LOC108713781 (CD59 glycoprotein), Xenopus laevis [A0A1L8GIU9]

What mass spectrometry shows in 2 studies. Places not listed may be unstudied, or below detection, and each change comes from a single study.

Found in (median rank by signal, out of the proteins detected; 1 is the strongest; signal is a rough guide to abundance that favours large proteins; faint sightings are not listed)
oocytes  #2900 of 5100 (1 study)

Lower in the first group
dexamethasone (48 h) vs not induced — Xenopus laevis A6-MCI kidney epithelial cells (inducible Multicilin) — 1.6× (n=3)
dexamethasone (72 h) vs not induced — Xenopus laevis A6-MCI kidney epithelial cells (inducible Multicilin) — 1.8× (n=3)